== Pseudomonas aeruginosa PA4032, Probable two-component response regulator ==

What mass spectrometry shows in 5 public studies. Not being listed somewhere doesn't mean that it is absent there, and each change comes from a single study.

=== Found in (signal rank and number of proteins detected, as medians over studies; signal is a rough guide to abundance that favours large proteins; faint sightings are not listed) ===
* cultured cells (Pseudomonas aeruginosa with Pseudomonas phage WCHPA-P1)	rank 1400 of 3400 (1 study)
* cultured cells (Pseudomonas aeruginosa with Pseudomonas phage phiKZ)	rank 1700 of 2700 (1 study)
* cultured cells	rank 2100 of 3900 (3 studies, 2000 to 2300)

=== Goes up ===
* 10 µM D3 vs DMSO — Pseudomonas aeruginosa PAO1 cells — 1.6x (n=4)